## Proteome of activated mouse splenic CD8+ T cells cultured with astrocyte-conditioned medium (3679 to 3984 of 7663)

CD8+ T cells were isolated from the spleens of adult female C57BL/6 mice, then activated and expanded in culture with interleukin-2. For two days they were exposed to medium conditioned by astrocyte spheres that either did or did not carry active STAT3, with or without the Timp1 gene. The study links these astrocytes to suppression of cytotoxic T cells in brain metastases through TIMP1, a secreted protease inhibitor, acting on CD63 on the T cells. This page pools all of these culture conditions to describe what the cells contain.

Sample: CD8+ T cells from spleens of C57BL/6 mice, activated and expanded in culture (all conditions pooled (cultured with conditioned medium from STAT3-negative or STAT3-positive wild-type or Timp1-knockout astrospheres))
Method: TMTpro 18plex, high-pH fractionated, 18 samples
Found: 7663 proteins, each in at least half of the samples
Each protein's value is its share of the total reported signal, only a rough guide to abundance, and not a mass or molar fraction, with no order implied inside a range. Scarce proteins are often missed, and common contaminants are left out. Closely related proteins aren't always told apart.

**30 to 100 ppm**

| gene | description |
| --- | --- |
| Acp1 | Low molecular weight phosphotyrosine protein phosphatase |
| Acyp1 | Acylphosphatase-1 |
| Aftph | Aftiphilin |
| Agap2 | Arf-GAP with GTPase, ANK repeat and PH domain-containing protein 2 |
| Ak4 | Adenylate kinase 4, mitochondrial |
| Akr1b7 | Aldo-keto reductase family 1 member B7 |
| Alg1 | Chitobiosyldiphosphodolichol beta-mannosyltransferase |
| Alg9 | Alpha-1,2-mannosyltransferase ALG9 |
| Alkbh5 | RNA demethylase ALKBH5 |
| Amdhd2 | N-acetylglucosamine-6-phosphate deacetylase |
| Ankrd11 | Ankyrin repeat domain-containing protein 11 |
| Ano10 | Anoctamin-10 |
| Ano6 | Anoctamin-6 |
| Apoe | Apolipoprotein E |
| Arb2a | Cotranscriptional regulator ARB2A |
| Arfgap3 | ADP-ribosylation factor GTPase-activating protein 3 |
| Arfrp1 | ADP-ribosylation factor-related protein 1 |
| Arhgap26 | Rho GTPase-activating protein 26 |
| Arhgap35 | Rho GTPase-activating protein 35 |
| Arl8a | ADP-ribosylation factor-like protein 8A |
| Arpc4 | Actin-related protein 2/3 complex subunit 4 |
| Ascc1 | Activating signal cointegrator 1 complex subunit 1 |
| Atp6v1g1 | V-type proton ATPase subunit G 1 |
| Atp8b4 | Phospholipid-transporting ATPase |
| Atxn3 | Ataxin-3 |
| Aurka | Aurora kinase A |
| Aven | Cell death regulator Aven |
| Bag3 | BAG family molecular chaperone regulator 3 |
| Bbx | HMG box transcription factor BBX |
| Bcas2 | Pre-mRNA-splicing factor SPF27 |
| Bltp3b | Bridge-like lipid transfer protein family member 3B |
| Bnip3 | BCL2/adenovirus E1B 19 kDa protein-interacting protein 3 |
| Bola2 | BolA-like protein 2 |
| Brap | BRCA1-associated protein |
| Bst2 | Bone marrow stromal antigen 2 |
| C1galt1c1 | C1GALT1-specific chaperone 1 |
| Camsap2 | Calmodulin-regulated spectrin-associated protein 2 |
| Casc3 | Protein CASC3 |
| Ccnb2 | G2/mitotic-specific cyclin-B2 |
| Ccnd1 | G1/S-specific cyclin-D1 |
| Ccnl1 | Cyclin-L1 |
| Ccs | Copper chaperone for superoxide dismutase |
| Ccz1 | Vacuolar fusion protein CCZ1 homolog |
| Cd2bp2 | CD2 antigen cytoplasmic tail-binding protein 2 |
| Cd44 | CD44 antigen |
| Cd69 | Early activation antigen CD69 |
| Cd74 | H-2 class II histocompatibility antigen gamma chain |
| Cds2 | Phosphatidate cytidylyltransferase 2 |
| Cep350 | Centrosome-associated protein 350 |
| Cers2 | Ceramide synthase 2 |
| Cetn2 | Centrin-2 |
| Cfl2 | Cofilin-2 |
| Chmp2b | Charged multivesicular body protein 2b |
| Cic | Protein capicua homolog |
| Clcc1 | Chloride channel CLIC-like protein 1 |
| Commd8 | COMM domain-containing protein 8 |
| Comtd1 | Catechol O-methyltransferase domain-containing protein 1 |
| Cox5a | Cytochrome c oxidase subunit 5A, mitochondrial |
| Cox6c | Cytochrome c oxidase subunit 6C |
| Cpox | Oxygen-dependent coproporphyrinogen-III oxidase, mitochondrial |
| Cpped1 | Serine/threonine-protein phosphatase CPPED1 |
| Creb1 | Cyclic AMP-responsive element-binding protein 1 |
| Csnk1g3/Csnk1g2 | Casein kinase I isoform gamma-3 |
| Ctbp2 | C-terminal-binding protein 2 |
| Ctbs | Di-N-acetylchitobiase |
| Cuedc2 | CUE domain-containing protein 2 |
| Cxcl10 | C-X-C motif chemokine 10 |
| Cyb5r4 | Cytochrome b5 reductase 4 |
| Cyth4 | Cytohesin-4 |
| D8Ertd738e | Leydig cell tumor 10 kDa protein homolog |
| Dap | Death-associated protein 1 |
| Dcun1d1 | DCN1-like protein 1 |
| Ddr2 | Discoidin domain-containing receptor 2 |
| Ddx28 | Probable ATP-dependent RNA helicase DDX28 |
| Ddx3y | ATP-dependent RNA helicase DDX3Y |
| Dennd2d | DENN domain-containing protein 2D |
| Dhcr7 | 7-dehydrocholesterol reductase |
| Dicer1 | Endoribonuclease Dicer |
| Dmxl1 | DmX-like protein 1 |
| Dock9 | Dedicator of cytokinesis protein 9 |
| Dohh | Deoxyhypusine hydroxylase |
| Dok1 | Docking protein 1 |
| Dph7 | Diphthine methyltransferase |
| Drap1 | Dr1-associated corepressor |
| Eif2ak4 | eIF-2-alpha kinase GCN2 |
| Entpd5 | Ectonucleoside triphosphate diphosphohydrolase 5 |
| Ercc3 | General transcription and DNA repair factor IIH helicase/translocase subunit XPB |
| Ergic2 | Endoplasmic reticulum-Golgi intermediate compartment protein 2 |
| Erlin1 | Erlin-1 |
| Ess2 | Splicing factor ESS-2 homolog |
| Exosc2 | Exosome complex component RRP4 |
| F3 | Tissue factor |
| F830016B08Rik | Interferon-gamma-inducible GTPase Ifgga4 protein |
| Fam111a | Serine protease FAM111A |
| Fam120c | Constitutive coactivator of PPAR-gamma-like protein 2 |
| Fbxo7 | F-box only protein 7 |
| Fuca1 | Tissue alpha-L-fucosidase |
| Fv4 | Retrovirus-related Env polyprotein from Fv-4 locus |
| Galns | N-acetylgalactosamine-6-sulfatase |
| Gcdh | Glutaryl-CoA dehydrogenase, mitochondrial |
| Gcsh | Glycine cleavage system H protein, mitochondrial |
| Gem | GTP-binding protein GEM |
| Gfer | FAD-linked sulfhydryl oxidase ALR |
| Glce | D-glucuronyl C5-epimerase |
| Glo1 | Lactoylglutathione lyase |
| Gnptab | N-acetylglucosamine-1-phosphotransferase subunits alpha/beta |
| Gpc1 | Glypican-1 |
| Gpsm2 | G-protein-signaling modulator 2 |
| Gtf2h3 | General transcription factor IIH subunit 3 |
| Gxylt2 | Glucoside xylosyltransferase 2 |
| H2-Q8 | H-2 class I histocompatibility antigen, Q8 alpha chain |
| H2-T23 | H-2 class I histocompatibility antigen, D-37 alpha chain |
| Hacd3 | Very-long-chain (3R)-3-hydroxyacyl-CoA dehydratase 3 |
| Hax1 | HCLS1-associated protein X-1 |
| Hdac3 | Histone deacetylase 3 |
| Hdac6 | Protein deacetylase HDAC6 |
| Hgh1 | Protein HGH1 homolog |
| Hmga2 | High mobility group protein HMGI-C |
| Hmgcr | 3-hydroxy-3-methylglutaryl-coenzyme A reductase |
| Hs2st1 | Heparan sulfate 2-O-sulfotransferase 1 |
| Ifi208 | Interferon-activable protein 208 |
| Ino80 | Chromatin-remodeling ATPase INO80 |
| Ints10 | Integrator complex subunit 10 |
| Ipcef1 | Interactor protein for cytohesin exchange factors 1 |
| Kat8 | Histone acetyltransferase KAT8 |
| Katnb1 | Katanin p80 WD40 repeat-containing subunit B1 |
| Kbtbd2 | Kelch repeat and BTB domain-containing protein 2 |
| Kctd10 | BTB/POZ domain-containing adapter for CUL3-mediated RhoA degradation protein 3 |
| Kdsr | 3-ketodihydrosphingosine reductase |
| Kgd4 | Alpha-ketoglutarate dehydrogenase component 4 |
| Klhl22 | Kelch-like protein 22 |
| Krit1 | Krev interaction trapped protein 1 |
| Limd2 | LIM domain-containing protein 2 |
| Llgl1 | Lethal(2) giant larvae protein homolog 1 |
| Lrch1 | Leucine-rich repeat and calponin homology domain-containing protein 1 |
| Lrrc57 | Leucine-rich repeat-containing protein 57 |
| LRWD1 | Leucine-rich repeat and WD repeat-containing protein 1 |
| Lsm2 | U6 snRNA-associated Sm-like protein LSm2 |
| Lsm4 | U6 snRNA-associated Sm-like protein LSm4 |
| M6pr | Cation-dependent mannose-6-phosphate receptor |
| Maea | E3 ubiquitin-protein transferase MAEA |
| Map1lc3b/Map1lc3a | Microtubule-associated protein 1 light chain 3 beta |
| Mapk12 | Mitogen-activated protein kinase 12 |
| Mapkapk3 | MAP kinase-activated protein kinase 3 |
| Max | Protein max |
| Mcu | Calcium uniporter protein, mitochondrial |
| Med14 | Mediator of RNA polymerase II transcription subunit 14 |
| Med23 | Mediator of RNA polymerase II transcription subunit 23 |
| Mgarp | Protein MGARP |
| Mgat4b | Alpha-1,3-mannosyl-glycoprotein 4-beta-N-acetylglucosaminyltransferase B |
| Micu1 | Calcium uptake protein 1, mitochondrial |
| Mroh1 | Maestro heat-like repeat-containing protein family member 1 |
| Mterf4 | Transcription termination factor 4, mitochondrial |
| Mvd | Diphosphomevalonate decarboxylase |
| Naa16 | N-alpha-acetyltransferase 16, NatA auxiliary subunit |
| Nap1l1 | Nucleosome assembly protein 1-like 1 |
| Nbr1 | Next to BRCA1 gene 1 protein |
| Ncoa2 | Nuclear receptor coactivator 2 |
| Ndrg1 | Protein NDRG1 |
| Ndufa2 | NADH dehydrogenase [ubiquinone] 1 alpha subcomplex subunit 2 |
| Ndufa6 | NADH dehydrogenase [ubiquinone] 1 alpha subcomplex subunit 6 |
| Nefh | Neurofilament heavy polypeptide |
| Nelfe | Negative elongation factor E |
| Nenf | Neudesin |
| Nepro | Nucleolus and neural progenitor protein |
| Nf2 | Merlin |
| Nrp2 | Neuropilin-2 |
| Nsd3 | Histone-lysine N-methyltransferase NSD3 |
| Nsmce2 | E3 SUMO-protein ligase NSE2 |
| Ntan1 | Protein N-terminal asparagine amidohydrolase |
| Numb | Protein numb homolog |
| Nup62 | Nuclear pore glycoprotein p62 |
| Nxn | Nucleoredoxin |
| Obi1 | ORC ubiquitin ligase 1 |
| Osbpl11 | Oxysterol-binding protein-related protein 11 |
| Oxsm | 3-oxoacyl-[acyl-carrier-protein] synthase, mitochondrial |
| Oxsr1 | Serine/threonine-protein kinase OSR1 |
| P4ha2 | Prolyl 4-hydroxylase subunit alpha-2 |
| Palm | Paralemmin-1 |
| Pan2 | PAN2-PAN3 deadenylation complex catalytic subunit Pan2 |
| Pank4 | 4'-phosphopantetheine phosphatase |
| Patl1 | Protein PAT1 homolog 1 |
| Pbxip1 | Pre-B-cell leukemia transcription factor-interacting protein 1 |
| Pcif1 | mRNA (2'-O-methyladenosine-N(6)-)-methyltransferase |
| Pdcl | Phosducin-like protein |
| Pecr | Peroxisomal trans-2-enoyl-CoA reductase |
| Pex16 | Peroxisomal membrane protein PEX16 |
| Phldb3 | Pleckstrin homology like domain, family B, member 3 |
| Plbd2 | Putative phospholipase B-like 2 |
| Plekhf2 | Pleckstrin homology domain-containing family F member 2 |
| Plscr1 | Phospholipid scramblase 1 |
| Pnisr | Arginine/serine-rich protein PNISR |
| Poglut3 | Protein O-glucosyltransferase 3 |
| Polr3e | DNA-directed RNA polymerase III subunit RPC5 |
| Ppip5k2 | Inositol hexakisphosphate and diphosphoinositol-pentakisphosphate kinase 2 |
| Ppm1f | Protein phosphatase 1F |
| Ppp1r11 | E3 ubiquitin-protein ligase PPP1R11 |
| Prkar2b | cAMP-dependent protein kinase type II-beta regulatory subunit |
| Prkci | Protein kinase C iota type |
| Prps2 | Ribose-phosphate pyrophosphokinase 2 |
| Psmd10 | 26S proteasome non-ATPase regulatory subunit 10 |
| Psmg1 | Proteasome assembly chaperone 1 |
| Ptar1 | Protein prenyltransferase alpha subunit repeat containing 1 |
| Ptcd2 | Pentatricopeptide repeat-containing protein 2, mitochondrial |
| Ptpmt1 | Phosphatidylglycerophosphatase and protein-tyrosine phosphatase 1 |
| Ptrh2 | Peptidyl-tRNA hydrolase 2, mitochondrial |
| Pum1 | Pumilio homolog 1 |
| Pycr1 | Pyrroline-5-carboxylate reductase 1, mitochondrial |
| Rab11fip1 | Rab11 family-interacting protein 1 |
| Rab22a | Ras-related protein Rab-22A |
| Rad51 | DNA repair protein RAD51 homolog 1 |
| Rbm34 | RNA-binding protein 34 |
| Rcbtb2 | RCC1 and BTB domain-containing protein 2 |
| Rcn2 | Reticulocalbin-2 |
| Rel | Proto-oncogene c-Rel |
| Rmdn3 | Regulator of microtubule dynamics protein 3 |
| Rnf113a2 | Ring finger protein 113A2 |
| Rpf1 | Ribosome production factor 1 |
| Rplp1 | Large ribosomal subunit protein P1 |
| Rpp30 | Ribonuclease P protein subunit p30 |
| Rpp40 | Ribonuclease P protein subunit p40 |
| Rps19bp1 | Active regulator of SIRT1 |
| Rpusd2 | Pseudouridylate synthase RPUSD2 |
| Rrp36 | Ribosomal RNA processing protein 36 homolog |
| Rsbn1l | Round spermatid basic protein 1-like |
| Rusf1 | RUS family member 1 |
| Sco2 | Protein SCO2 homolog, mitochondrial |
| Sde2 | Splicing regulator SDE2 |
| Sec11c | Signal peptidase complex catalytic subunit SEC11C |
| Selenoh | Selenoprotein H |
| Septin10 | Septin-10 |
| Sgsm3 | Small G protein signaling modulator 3 |
| Sh2d1a | SH2 domain-containing protein 1A |
| Shoc2 | Leucine-rich repeat protein SHOC-2 |
| Slc1a4 | Neutral amino acid transporter A |
| Slc25a32 | Solute carrier family 25 member 32 |
| Slc2a1 | Solute carrier family 2, facilitated glucose transporter member 1 |
| Slc39a10 | Zinc transporter ZIP10 |
| Slc7a5 | Large neutral amino acids transporter small subunit 1 |
| Smad4 | Mothers against decapentaplegic homolog 4 |
| Smap | Small acidic protein |
| Smarca2 | SWI/SNF-related matrix-associated actin-dependent regulator of chromatin subfamily A member 2 |
| Smyd5 | Protein-lysine N-trimethyltransferase SMYD5 |
| Snrpd3 | Small nuclear ribonucleoprotein Sm D3 |
| Snx10 | Sorting nexin-10 |
| Snx17 | Sorting nexin-17 |
| Snx4 | Sorting nexin-4 |
| Sorbs1 | Sorbin and SH3 domain-containing protein 1 |
| Sorl1 | Sortilin-related receptor |
| Sos1 | Son of sevenless homolog 1 |
| Spn | Leukosialin |
| Sqstm1 | Sequestosome-1 |
| Ssbp1 | Single-stranded DNA-binding protein, mitochondrial |
| Sts | Steryl-sulfatase |
| Stx7 | Syntaxin-7 |
| Svil | Supervillin |
| Syngr1 | Synaptogyrin-1 |
| Tab1 | TGF-beta-activated kinase 1 and MAP3K7-binding protein 1 |
| Taf1 | Transcription initiation factor TFIID subunit 1 |
| Taf6l | TAF6-like RNA polymerase II p300/CBP-associated factor-associated factor 65 kDa subunit 6L |
| Tarbp2 | RISC-loading complex subunit TARBP2 |
| Tbc1d10b | TBC1 domain family member 10B |
| Tcf20 | Transcription factor 20 |
| Tcf25 | Ribosome quality control complex subunit TCF25 |
| Tgfbr2 | TGF-beta receptor type-2 |
| Tgs1 | Trimethylguanosine synthase |
| Tma16 | Translation machinery-associated protein 16 |
| Tmed7 | Transmembrane emp24 domain-containing protein 7 |
| Tmed8 | Protein TMED8 |
| Tmem11 | Transmembrane protein 11, mitochondrial |
| Toe1 | Target of EGR1 protein 1 |
| Trappc13 | Trafficking protein particle complex subunit 13 |
| Trim26 | Tripartite motif-containing protein 26 |
| Trip10 | Cdc42-interacting protein 4 |
| Trir | Telomerase RNA component interacting RNase |
| Trmt112 | Multifunctional methyltransferase subunit TRM112-like protein |
| Tsc2 | Tuberin |
| Tsen34 | tRNA-splicing endonuclease subunit Sen34 |
| Ttc13 | Tetratricopeptide repeat domain 13 |
| Tubg1/Tubg2 | Tubulin gamma-1 chain |
| Txndc11 | Thioredoxin domain-containing protein 11 |
| Ube2h | Ubiquitin-conjugating enzyme E2 H |
| Ube4a | Ubiquitin conjugation factor E4 A |
| Ubqln1 | Ubiquilin-1 |
| Uck1 | Uridine-cytidine kinase 1 |
| Uggt2 | UDP-glucose:glycoprotein glucosyltransferase 1 |
| Unc119b | Protein unc-119 homolog B |
| Uqcrb | Cytochrome b-c1 complex subunit 7 |
| Uri1 | Unconventional prefoldin RPB5 interactor |
| Vamp8 | Vesicle-associated membrane protein 8 |
| Vps28 | Vacuolar protein sorting-associated protein 28 homolog |
| Vti1b | Vesicle transport through interaction with t-SNAREs homolog 1B |
| Wdr35 | WD repeat-containing protein 35 |
| Wfs1 | Wolframin |
| Wipi2 | WD repeat domain phosphoinositide-interacting protein 2 |
| Wrnip1 | ATPase WRNIP1 |
| Yeats4 | YEATS domain-containing protein 4 |
| Yipf3 | Protein YIPF3 |
| Ythdc2 | 3'-5' RNA helicase YTHDC2 |
| Ythdf1 | YTH domain-containing family protein 1 |
| Zdhhc13 | Palmitoyltransferase ZDHHC13 |
| Zdhhc20 | Palmitoyltransferase ZDHHC20 |
| Zfc3h1 | Zinc finger, C3H1-type containing |
| Zmym2 | Zinc finger MYM-type protein 2 |
| Znf143 | Zinc finger protein 143 |
| Znf800 | Zinc finger protein 800 |